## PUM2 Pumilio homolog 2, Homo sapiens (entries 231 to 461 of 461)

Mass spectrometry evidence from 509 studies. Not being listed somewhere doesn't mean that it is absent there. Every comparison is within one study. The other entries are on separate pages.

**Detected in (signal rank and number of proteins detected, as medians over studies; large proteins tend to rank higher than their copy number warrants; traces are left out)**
  OPM-2 cells	no. 4100 of 8100 (1 study)
  SNU-423 cells	no. 3700 of 6600 (1 study)
  giant cell tumor of bone cells	no. 3900 of 7000 (1 study)
  AML cells	no. 3500 of 5800 (4 studies, 2300 to 4000)
  ovarian tumor	no. 4000 of 7700 (2 studies, 2100 to 6000)
  NCI-H1975 cells	no. 4100 of 7900 (1 study)
  QBI-293 cells	no. 3800 of 7000 (1 study)
  HEK293 Flp-In cells	no. 4200 of 8400 (1 study)
  Ewing sarcoma cells	no. 3900 of 7300 (1 study)
  EA.hy926 cells	no. 4100 of 7900 (2 studies, 3600 to 4600)
  SW1990 cells	no. 3900 of 7000 (1 study)
  A549 cells (Homo sapiens with Human adenovirus C serotype 5)	no. 3500 of 5600 (1 study)
  lentoid bodies	no. 4300 of 8700 (1 study)
  MCF10A cells	no. 4000 of 7400 (3 studies, 1800 to 4500)
  OCI-AML2 cells	no. 3600 of 6100 (1 study)
  HPAC cells	no. 3700 of 6100 (1 study)
  iPSC-derived neuronal cells	no. 4100 of 7600 (1 study)
  testis	no. 3500 of 5700 (1 study)
  SK-N-BE(2)-C cells	no. 3200 of 4700 (1 study)
  A549 cells (Homo sapiens with Influenza A virus)	no. 4400 of 8800 (2 studies, 4300 to 4500)
  neural stem cells	no. 4300 of 8400 (2 studies, 4100 to 4400)
  liver	no. 3600 of 6000 (2 studies, 3300 to 4000)
  LM3 cells	no. 3400 of 5300 (1 study)
  hESC-derived organoids	no. 4000 of 7200 (1 study)
  GP2d cells	no. 3700 of 6200 (1 study)
  T-REx-293 cells	no. 4400 of 8900 (1 study)
  naive T cells	no. 3500 of 5400 (1 study)
  SW620 cells	no. 4000 of 7200 (2 studies, 4000 to 4100)
  dermal microvascular endothelial cells	no. 3800 of 6500 (1 study)
  granulosa cells	no. 3600 of 5700 (1 study)
  HUVEC	no. 4600 of 8900 (2 studies, 4200 to 4900)
  H1299 cells	no. 4200 of 7500 (2 studies, 3400 to 5000)
  SK-OV-3 cells	no. 3400 of 4800 (1 study)
  DAOY cells	no. 4100 of 7000 (1 study)
  SW480 cells	no. 3900 of 6500 (5 studies, 1800 to 4400)
  BT-549 cells	no. 4200 of 7500 (1 study)
  MEG-01 cells	no. 4200 of 7300 (2 studies, 4100 to 4200)
  Huh7 cells	no. 4300 of 7600 (7 studies, 2700 to 5200)
  A375R cells	no. 3700 of 5600 (1 study)
  HCCLM3 cells	no. 3800 of 5800 (1 study)
  dermal fibroblasts	no. 3900 of 6200 (4 studies, 3300 to 5000)
  cancer cell lines	no. 4100 of 6900 (2 studies, 3900 to 4300)
  NCI-H1568 cells	no. 4200 of 7200 (1 study)
  osteosarcoma cells	no. 4100 of 7100 (1 study)
  ovarian clear cell carcinoma cells	no. 3900 of 6100 (1 study)
  Calu-3 cells	no. 4300 of 7400 (2 studies, 4200 to 4300)
  NCI-H660 cells	no. 4800 of 9500 (1 study)
  Caco-2 cells (Homo sapiens with Severe acute respiratory syndrome coronavirus 2)	no. 4300 of 7400 (1 study)
  ARPE-19 cells	no. 4500 of 8300 (1 study)
  iPSC-derived astrocytes	no. 4100 of 6900 (2 studies, 3700 to 4600)
  cultured adipocytes	no. 3900 of 6000 (1 study)
  hTERT RPE-1 cells	no. 4400 of 7800 (2 studies, 4400 to 4500)
  MelJuSo cells	no. 4100 of 6700 (1 study)
  NCI-H292 cells	no. 3900 of 6000 (1 study)
  glioblastoma cells	no. 4700 of 8700 (2 studies, 3700 to 5600)
  cardiac organoids	no. 4100 of 6600 (1 study)
  VL-17A cells	no. 3900 of 6100 (1 study)
  LNCaP cells	no. 4100 of 6500 (4 studies, 3600 to 5200)
  Calu-3 cells (Homo sapiens with Severe acute respiratory syndrome coronavirus 2)	no. 4400 of 7500 (2 studies, 4300 to 4400)
  SUM159PT cells	no. 4300 of 7200 (1 study)
  cerebral organoids	no. 4400 of 7500 (3 studies, 3000 to 5300)
  HAP1 cells	no. 4300 of 7100 (9 studies, middle half 3800 to 4400)
  KYSE-270 cells	no. 4600 of 8300 (1 study)
  head and neck squamous cell carcinoma tumor	no. 4900 of 9200 (1 study)
  tumor pericytes	no. 3800 of 5600 (1 study)
  A549 cells (Homo sapiens with Influenza B virus)	no. 3700 of 5300 (1 study)
  Caco-2 cells	no. 4200 of 6800 (3 studies, 1200 to 4600)
  articular chondrocytes	no. 4400 of 7200 (1 study)
  iPSC-derived myoblasts	no. 3900 of 5700 (1 study)
  synovial membrane	no. 4300 of 7000 (1 study)
  lung	no. 5100 of 9800 (2 studies, 5100 to 5200)
  iPSC-derived midbrain progenitor cells	no. 4200 of 6700 (1 study)
  stem cell-derived cerebral organoids	no. 3900 of 5600 (1 study)
  aortic endothelial cells	no. 4800 of 8600 (1 study)
  lung tumor	no. 4300 of 6800 (2 studies, 4100 to 4500)
  LS1034 cells	no. 4600 of 7900 (1 study)
  mobilized peripheral blood CD34+ cells	no. 4800 of 8300 (1 study)
  OECM-1 cells	no. 4300 of 6700 (1 study)
  HFFF-TERT fibroblasts (Homo sapiens with human cytomegalovirus)	no. 4000 of 5800 (1 study)
  colon organoids	no. 4400 of 6800 (1 study)
  prostate cancer organoids	no. 4400 of 7100 (1 study)
  mesangial cells	no. 4400 of 6800 (1 study)
  brain endothelial cells	no. 4900 of 8500 (1 study)
  tumor	no. 4200 of 6200 (1 study)
  bone marrow mesenchymal stem cells	no. 4500 of 7100 (1 study)
  Flp-In 293 cells	no. 4700 of 7700 (1 study)
  kidney endothelial cells	no. 5000 of 8500 (1 study)
  fibroblasts (Homo sapiens with human cytomegalovirus)	no. 4400 of 6600 (1 study)
  lung endothelial cells	no. 5000 of 8500 (1 study)
  kidney	no. 4400 of 6400 (1 study)
  leukemic stem/progenitor cells	no. 4900 of 7800 (1 study)
  A-498 cells	no. 4700 of 7400 (1 study)
  liver endothelial cells	no. 5100 of 8400 (1 study)
  organotypic epidermis	no. 4600 of 6700 (1 study)
  colorectal tumor	no. 5600 of 10000 (1 study)
  WM239A cells	no. 4700 of 7200 (1 study)
  patient-derived tumoroids	no. 4600 of 6600 (1 study)
  endothelial colony forming cells	no. 5100 of 8300 (1 study)
  fibroblasts (Homo sapiens with Human betaherpesvirus 5)	no. 4700 of 6900 (1 study)
  SW1463 cells	no. 5300 of 8600 (1 study)
  iPSC-derived macrophages	no. 5400 of 9100 (1 study)
  SNU-C5 cells (Homo sapiens with Escherichia coli)	no. 5500 of 9100 (1 study)
  blood outgrowth endothelial cells	no. 5200 of 8300 (1 study)
  cardiac endothelial cells	no. 5300 of 8400 (1 study)
  SNU-C5 cells	no. 5100 of 8000 (1 study)
  skin organoid epidermis	no. 4900 of 7100 (1 study)
  cultured breast cell line	no. 4900 of 6900 (1 study)
  MCF7 and T47D cells	no. 5100 of 7400 (1 study)
  valve interstitial cells	no. 5200 of 7600 (1 study)
  kidney tubular epithelial cells	no. 5700 of 9200 (1 study)
  iPSC-derived dopaminergic neurons	no. 5700 of 8800 (1 study)

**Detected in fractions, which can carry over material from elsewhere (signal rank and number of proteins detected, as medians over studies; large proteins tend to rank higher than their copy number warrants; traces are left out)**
  HEK293T cells, microsomes	no. 1100 of 6400 (1 study)
  HEK293T cells, REEP5-positive ER membrane vesicles	no. 970 of 3700 (1 study)
  fibroblasts, organelles (Homo sapiens with Murine respirovirus)	no. 1800 of 6700 (1 study)
  fibroblasts, organelles	no. 1800 of 6700 (1 study)

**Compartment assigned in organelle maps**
  high-density nucleosol, including ribosome	HCC827 cells, MCF7 cells, NCI-H322 cells, U251 cells
  nucleus (UniProt gives cytoplasm and cytoplasmic granule)	U2OS cells, NCI-H1975 cells, NCI-H727 cells

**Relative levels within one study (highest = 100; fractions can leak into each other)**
  HCC1419 cells 100, BT-20 cells 98, MCF7 cells 95, MDA-MB-157 cells 79, down to HCC38 cells 57
  ML-2 cells 100, NB4 cells 87, MM6 cells 85, RS4;11 cells 85, down to THP-1 cells 46
  SH-4 cells 100, SK-MEL-1 cells 69, G-361 cells 66, A375 cells 62, down to RPMI-7951 cells 50
  COR-L24 cells 100, TT cells 85, SU.86.86 cells 53, KYSE-270 cells 29
  Jurkat cells 100, SK-N-AS cells 67, CAL-33 cells 53, HEK293T cells 41
  U2OS cells 100, Jurkat cells 69, HEK293 cells 59, A549 cells 51, down to GAMG cells 15
  fractions of HEK293T cells: microsomes 100, REEP5-positive ER membrane vesicles 81, whole 51
  fractions of HEK293T cells: microsomes 100, SEC61b-positive ER membrane vesicles 52, whole 50

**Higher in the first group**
  triple-negative breast tumor vs matched adjacent non-tumor tissue, in surgically resected breast tissue from patients with triple-negative breast cancer: 1.5-fold (n=9)
  17-AAG vs DMSO, in wild-type cells, in human cultured cell line: 2-fold (n=3)
  simvastatin (25 µM, 48 h) vs vehicle control, in human HepG2 cells: 2.5-fold (n=3, technical repeats)
  day 6 vs day 0 of neuronal differentiation, in H9 human embryonic stem cells differentiating into induced neurons by NGN2 induction: 1.4-fold (n=2)
  day 8 vs day 0 of neuronal differentiation, in H9 human embryonic stem cells differentiating into induced neurons by NGN2 induction: 1.3-fold (n=2)
  day 12 vs day 0 of neuronal differentiation, in H9 human embryonic stem cells differentiating into induced neurons by NGN2 induction: 1.5-fold (n=2)
  CD44 siRNA knockdown vs control, in human MDA-MB-231 breast cancer cells: 1.4-fold (n=3)
  STAU1 knockdown vs control, in human RD embryonal rhabdomyosarcoma cells: 2.2-fold (n=3)
  day 18 vs day 0 of neuronal induction, 3D culture, in human ReNcell neural stem cells differentiated into neurons: 1.3-fold (n=2)
  32 °C vs 37 °C in CPSF6 knockdown cells, in human U-2 OS osteosarcoma cells: 1.5-fold (n=4)

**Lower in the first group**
  PeS-9 (4 µM, 4 h) vs DMSO vehicle, in human 22Rv1 prostate cancer cells: 1.5-fold (n=3)
  PeS-9 (4 µM, 48 h) vs DMSO vehicle, in human 22Rv1 prostate cancer cells: 3.6-fold (n=3)
  actinomycin D + nutlin-3a vs untreated, in human A549 lung carcinoma cells (lysate): 1.8-fold (n=3)
  HSV-1 infection 36 h vs 0 h, in human gingival fibroblasts cultured in vitro: 1.6-fold (n=3)
  5 µM FRB44 vs untreated, in patient-derived GNS166 glioma stem cells cultured as adherent neural stem cell cultures: 2-fold (n=4)
  5 µM FRB56 vs untreated, in patient-derived GNS166 glioma stem cells cultured as adherent neural stem cell cultures: 2.1-fold (n=4)
  AIFM1 knockout vs wild type, in AIFM1 complex size-exclusion fractions (100-200 kDa) of lysates from human HEK293T cells: quantified only in Wild type (n=4)
  MG132 vs DMSO in complete medium, in human HEK293T cells: 1.6-fold (n=4)
  MG132 vs DMSO in cysteine-free medium, in human HEK293T cells: 1.6-fold (n=4)
  25 µM mitragynine (24 h) vs DMSO vehicle, in human HT-29 colorectal adenocarcinoma cells: 2.3-fold (n=5)
  50 µM mitragynine (24 h) vs DMSO vehicle, in human HT-29 colorectal adenocarcinoma cells: quantified only in vehicle control (n=5)
  MERS-CoV infection (24 h) vs mock, in human Huh7 hepatoma cells: 1.5-fold (n=3)
  day 40 neurons vs undifferentiated iPSCs, in human iPSC-derived NGN2-induced glial-free excitatory neurons (igNeurons) differentiated from iPSCs: quantified only in iPSC day 0 (n=3)
  day 60 vs day 5 of maturation, cTnC D65A mutant, in human iPSC-derived cardiomyocytes: 3.8-fold (n=3)
  day 13 of differentiation vs day 0 iPSCs, in human Ff-I01 iPSCs differentiated into hepatocyte-like cells in 2D culture: 1.4-fold (n=3)
  day 17 of differentiation vs day 0 iPSCs, in human Ff-I01 iPSCs differentiated into hepatocyte-like cells in 2D culture: 1.8-fold (n=2)
  day 21 of differentiation vs day 0 iPSCs, in human Ff-I01 iPSCs differentiated into hepatocyte-like cells in 2D culture: 1.7-fold (n=3)
  chronic BRAF-inhibitor resistant vs parental, both DMSO-treated, in human K029A melanoma cells: 1.4-fold (n=3)
  PUM2 siRNA vs non-targeting siRNA, in human KGN granulosa tumor cells: quantified only in control siRNA (n=3)
  tamoxifen-resistant (TAMR) cells with 4-hydroxytamoxifen vs parental cells in normal medium, in human MCF7 breast cancer cells: 1.8-fold (n=3)
  palbociclib (7 days) vs DMSO, in serum-containing medium, in human MDA-MB-231 breast cancer cells: 1.6-fold (n=2)
  palbociclib (7 days) vs DMSO, serum-free medium for the last 24 h, in human MDA-MB-231 breast cancer cells: 1.5-fold (n=3)
  100 nM crenolanib vs DMSO control, in human MOLM-14 acute myeloid leukemia cells: 1.3-fold (n=3)
  5 uM brequinar (24 h) vs DMSO, in human PaTu-8988T pancreatic cancer cells: 1.3-fold (n=3)
  palbociclib 6 days vs 2 days, in human RPE1 cells arrested in G1 with palbociclib: 1.8-fold (n=3)
  palbociclib alone (enlarged) vs palbociclib plus Torin1 for 6 days, in human RPE1 cells arrested in G1 with palbociclib: 2-fold (n=3)
  enlarged cells vs contact-inhibited cells, both in palbociclib for 6 days, in human RPE1 cells arrested in G1 with palbociclib: 1.5-fold (n=3)
  FT671 vs DMSO, undifferentiated, in human SH-SY5Y neuroblastoma cells: 1.8-fold (n=3)
  Semliki Forest virus infection vs mock, in human THP-1 cells: 2.2-fold (n=4)
  lytic reactivation vs latent, both UV-crosslinked, in XRNAX interphase extracts from KSHV-infected human TREx-BCBL1-RTA cells: 2-fold (n=2)
  DON vs untreated, in human U1 promonocytic cells latently infected with HIV-1: 1.3-fold (n=3)
  DON vs untreated, in human U937 promonocytic cells: 1.4-fold (n=3)
  aging vs control, in human WI-38 fibroblast cells: 1.3-fold

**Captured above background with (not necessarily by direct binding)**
  EZH2 pull-down vs IgG control, in anti-EZH2 pull-downs from human DIPG007 diffuse midline glioma cells vs anti-IgG control pull-downs from human DIPG007 diffuse midline glioma cells: quantified only in EZH2 IP (n=3)
  RNA1.2 sense probe vs antisense probe, in lncRNA RAP-MS pull-downs from human foreskin fibroblasts lytically infected with HCMV Toledo: quantified only in RNA1.2 sense (n=2)
  anti-HUWE1 pull-down vs IgG control, in parental cells, in immunoprecipitates from human HCT116 cells: 2.5-fold (n=3)
  anti-HUWE1 pull-down vs IgG control, in HUWE1-WT cells, in immunoprecipitates from human HCT116 cells: 3.9-fold (n=3)
  miniTurbo-NEDD4-1 proximity labeling vs miniTurbo alone, in streptavidin pull-downs of biotinylated proteins from human T-REx Flp-In HEK293 cells expressing Flag-miniTurbo: quantified only in NEDD4-1 bait (n=2)
  UV crosslinked vs non-crosslinked, in poly(A) RNA-bound proteins from mitochondria isolated from 4-thiouridine-labelled human HEK293e cells: quantified only in crosslinked (n=6)
  PSMA4-miniTurbo pull-down vs miniTurbo-only control pull-down, both untreated, in streptavidin pull-downs of biotinylated proteins from human HEK293 (Flp-In T-REx) cells expressing PSMA4-miniTurbo vs streptavidin pull-downs of biotinylated proteins from human HEK293 (Flp-In T-REx) cells expressing miniTurbo alone: 2.1-fold (n=4)
  wild-type TTP-APEX2 pull-down vs GFP-APEX2 pull-down, in streptavidin pull-downs of APEX2-labelled proteins from human HEK293 cells expressing APEX2-fused constructs: 4.9-fold (n=3)
  organic solvent extraction followed by Ti4+-IMAC capture vs total cell lysate, in human 293T cells: 24-fold (n=3)
  BioID-Myc-EYA4 pull-down vs BioID-Myc alone, in streptavidin pull-downs of biotinylated proteins from human HEK293T cells expressing BioID-Myc constructs: 3.9-fold (n=4)
  wild-type TTP-APEX2 pull-down vs GFP-APEX2 control, in streptavidin pull-downs of APEX2-labelled proteins from doxycycline-induced human HEK293T cells expressing APEX2 fusion constructs: 4.6-fold (n=3)
  probe BG135 pull-down vs control beads, in streptavidin bead pull-downs from lysate of human INA-6 myeloma cells: 2.3-fold (n=3)
  UltraID-MALT1 wild type vs UltraID-P2A-MALT1 control, in streptavidin pull-downs of biotin-labelled proteins from MALT1-knockout Jurkat cells reconstituted with UltraID constructs: quantified only in UltraID-MALT1 wt (n=3)
  anti-PUM2 co-IP vs anti-IgG co-IP, with RNase A, in antibody co-immunoprecipitates from human TCam-2 cells: quantified only in PUM2 co-IP (n=2)
  G3BP1-APEX vs NES-APEX pull-down, both with DMSO and arsenate stress, in streptavidin pull-downs of APEX-biotinylated proteins from tetracycline-induced human U2OS cells under sodium arsenate stress: 3.2-fold (n=3)
  G3BP1-APEX vs NES-APEX pull-down, both with QUMA-1 and arsenate stress, in streptavidin pull-downs of APEX-biotinylated proteins from tetracycline-induced human U2OS cells under sodium arsenate stress: 2.8-fold (n=4)
  MX2-TurboID fusion vs TurboID released from MX2 (T2A control), no interferon, in streptavidin pull-downs of biotinylated proteins from human U87-MG cells expressing doxycycline-induced MX2 constructs with TurboID: 7-fold (n=4)
  MX2-TurboID fusion vs TurboID released from MX2 (T2A control), both infected with HSV-1, in streptavidin pull-downs of biotinylated proteins from human U87-MG cells expressing doxycycline-induced MX2 constructs with TurboID: 4.7-fold (n=4)

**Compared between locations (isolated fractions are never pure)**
  microsomes vs cell lysate, in human HEK293T cells expressing cleavable epitope-tagged REEP5: 1.9-fold higher (n=3)
  microsomes vs cell lysate, in human HEK293T cells expressing cleavable epitope-tagged SEC61b: 1.9-fold higher (n=3)
  neurites vs somata, wild-type ZNF804A, in Homo sapiens iPSC-derived cortical neurons: 2.4-fold lower (n=5)
  nucleus vs cytosol, in human neural stem cells: 1.7-fold higher (n=4)
  RKO cells vs iPSCs, in Homo sapiens: 1.4-fold higher (n=3)

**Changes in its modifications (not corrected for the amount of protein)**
  S102 phosphorylation (Q8TB72): 10% serum (10 min) vs untreated, in human BT-474 cells: 1.8-fold lower (n=4)
  S102 phosphorylation (Q8TB72): 10% serum (10 min) vs untreated, in human cardiac myocytes (HCM) in culture: 4.1-fold lower (n=4)
  S102 phosphorylation (Q8TB72): 10% serum (10 min) vs untreated, in human DLD-1 cells: 2.1-fold lower (n=4)
  S102 phosphorylation (Q8TB72): 10% serum (10 min) vs untreated, in human HaCaT cells: 2.7-fold lower (n=4)
  S102 phosphorylation (Q8TB72): tamoxifen-resistant (TAMR) vs parental, both serum-starved and unstimulated, in human MCF7 breast cancer cells: 6.1-fold lower (n=3)
  S102 phosphorylation (Q8TB72): 10% serum (10 min) vs untreated, in human ML-1 cells: 3.7-fold lower (n=4)
  S102 phosphorylation (Q8TB72): vvDD-IL2 vaccinia virus infection vs mock, in human PANC-1 pancreatic carcinoma cells: 1.3-fold lower (n=4)
  S136 phosphorylation (Q8TB72): 10% serum (10 min) vs untreated, in human ML-1 cells: 1.6-fold lower (n=4)
  S136 phosphorylation (Q8TB72): vvDD-IL2 vaccinia virus infection vs mock, in human PANC-1 pancreatic carcinoma cells: 1.3-fold lower (n=4)
  S136 phosphorylation (Q8TB72): okadaic acid vs untreated, in human retinal pigment epithelial cells: 1.4-fold lower (n=3)
  S136 phosphorylation (Q8TB72): 2 µM rosiglitazone vs solvent control, in differentiated human SGBS adipocytes at day 12: 1.6-fold higher (n=4)
  S136 phosphorylation (Q8TB72): differentiated adipocytes (solvent) vs preadipocytes, in differentiated human SGBS adipocytes at day 12 vs human SGBS preadipocytes: 1.9-fold lower (n=4)
  S178 phosphorylation (Q8TB72): 10% serum (10 min) vs untreated, in human DLD-1 cells: 4.1-fold lower (n=4)
  S178 phosphorylation (Q8TB72): DYRK1B-SFB overexpression (doxycycline, 36 h) vs DYRK1B control line, in human RPE1 epithelial cells: 2.3-fold higher (n=2)
  S182 phosphorylation (Q8TB72): cisplatin for 24 h vs untreated, V5 control cells, in human OVCAR5 ovarian cancer cells: 1.6-fold lower (n=4)
  S182 phosphorylation (Q8TB72): cisplatin for 24 h vs untreated, V5-CT45 cells, in human OVCAR5 ovarian cancer cells: 2-fold lower (n=4)
  S182 phosphorylation (Q8TB72): 2 µM rosiglitazone vs solvent control, in differentiated human SGBS adipocytes at day 12: quantified only in rosiglitazone (n=4)
  S182 phosphorylation (Q8TB72): SCF (30 min) vs untreated, in human skin-derived mast cells cultured from skin: 1.6-fold lower (n=3)
  S182 phosphorylation (Q8TB72): SCF (30 min) vs untreated, in human skin-derived mast cells cultured from foreskin tissue: 1.6-fold lower (n=3)
  S182 phosphorylation (Q8TB72): 4 days vs 0 min of differentiation, in human pluripotent stem cells differentiating into cerebral organoids: 1.6-fold higher (n=4)
  S182 phosphorylation (Q8TB72): 8 days vs 0 min of differentiation, in human pluripotent stem cells differentiating into cerebral organoids: 1.6-fold higher (n=4)
  S58 phosphorylation (Q8TB72): 10% serum (10 min) vs untreated, in human DLD-1 cells: 4.7-fold lower (n=4)
  S587 phosphorylation (Q8TB72): VEGFA (5 min) vs untreated, in human coronary artery endothelial cells in culture: quantified only in VEGFA 5 min (n=4)
  S587 phosphorylation (Q8TB72): VEGFA (15 min) vs untreated, in human coronary artery endothelial cells in culture: quantified only in VEGFA 15 min (n=4)
  S587 phosphorylation (Q8TB72): bFGF (50 ng/ml, 5 min) vs PBS, both with DMSO pretreatment, in human D425 medulloblastoma cells: 1.4-fold higher (n=3)
  S587 phosphorylation (Q8TB72): 10% serum (10 min) vs untreated, in human DLD-1 cells: 4.6-fold higher (n=4)
  S587 phosphorylation (Q8TB72): 10% serum (10 min) vs untreated, in human HaCaT cells: 2.1-fold higher (n=4)
  S587 phosphorylation (Q8TB72): glucagon vs vehicle, in human hepatocellular carcinoma cells, phosphopeptide-enriched: 11-fold higher (n=4)
  S587 phosphorylation (Q8TB72): cisplatin for 24 h vs untreated, V5 control cells, in human OVCAR5 ovarian cancer cells: 2.1-fold lower (n=4)
  S587 phosphorylation (Q8TB72): cisplatin for 24 h vs untreated, V5-CT45 cells, in human OVCAR5 ovarian cancer cells: 2.4-fold lower (n=4)
  S587 phosphorylation (Q8TB72): vvDD-IL2 vaccinia virus infection vs mock, in human PANC-1 pancreatic carcinoma cells: 1.9-fold lower (n=4)
  S587 phosphorylation (Q8TB72): kinase-dead DYRK1A(K188R)-SFB vs wild-type DYRK1A-SFB overexpression, in human RPE-1 retinal pigment epithelial cells: 1.5-fold higher (n=4)
  S587 phosphorylation (Q8TB72): 2 µM rosiglitazone vs solvent control, in differentiated human SGBS adipocytes at day 12: 2.6-fold higher (n=4)
  S587 phosphorylation (Q8TB72): differentiated adipocytes (solvent) vs preadipocytes, in differentiated human SGBS adipocytes at day 12 vs human SGBS preadipocytes: 13-fold lower (n=4)
  S67 phosphorylation (Q8TB72): glucagon vs vehicle, in human hepatocellular carcinoma cells, phosphopeptide-enriched: 8.6-fold higher (n=4)
  T175 phosphorylation (Q8TB72): monkeypox virus infection (12 h) vs mock, in human foreskin fibroblast HFF-1 cells: 2.5-fold higher (n=5)
  T175 phosphorylation (Q8TB72): monkeypox virus infection (24 h) vs mock, in human foreskin fibroblast HFF-1 cells: 2.1-fold higher (n=5)
  Y662 phosphotyrosine (Q8TB72): BTK L528W vs wild-type BTK, both DMSO-treated, in human TMD8 lymphoma cells expressing BTK: 1.4-fold lower (n=2)
  Y662 phosphotyrosine (Q8TB72): pirtobrutinib vs DMSO in wild-type BTK cells, in human TMD8 lymphoma cells expressing BTK: 1.6-fold lower (n=2)
  Y662 phosphotyrosine (Q8TB72): pirtobrutinib vs DMSO in BTK L528W cells, in human TMD8 lymphoma cells expressing BTK: 2.1-fold lower (n=3)